# Putative universal stress protein UspA (BT_0901) in Bacteroides thetaiotaomicron

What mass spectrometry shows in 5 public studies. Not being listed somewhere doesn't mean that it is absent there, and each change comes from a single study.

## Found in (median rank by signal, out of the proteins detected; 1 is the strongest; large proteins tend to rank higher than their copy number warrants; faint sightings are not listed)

- cultured cells (Bacteroides thetaiotaomicron with Agathobacter rectalis)  #400 of 2000 (1 study)
- cultured cells  #450 of 1900 (4 studies, 190 to 460)

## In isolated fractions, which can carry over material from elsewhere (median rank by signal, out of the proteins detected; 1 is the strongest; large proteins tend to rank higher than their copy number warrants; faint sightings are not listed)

- cultured cells, membranes  #490 of 3200 (1 study)

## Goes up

- Bacteroides thetaiotaomicron VPI-5482 cultures in minimal medium; egg-white protein vs glucose as sole carbon source: 3.8-fold (n=3)
- Bacteroides thetaiotaomicron VPI-5482 cultures in minimal medium; mucin vs glucose as sole carbon source: 3.9-fold (n=3)
- Bacteroides thetaiotaomicron VPI-5482 cultures in minimal medium; soy protein vs glucose as sole carbon source: 3.6-fold (n=3)
- Bacteroides thetaiotaomicron VPI-5482 cultures in minimal medium; egg-white protein vs yeast protein as sole carbon source: 2.7-fold (n=4)
- whole cells of Bacteroides thetaiotaomicron VPI-5482; BT1221 (G6PDH) deletion vs wild type: 1.7-fold (n=6)
- whole cells of Bacteroides thetaiotaomicron VPI-5482; rokA (glucokinase) deletion vs wild type: 1.6-fold (n=5)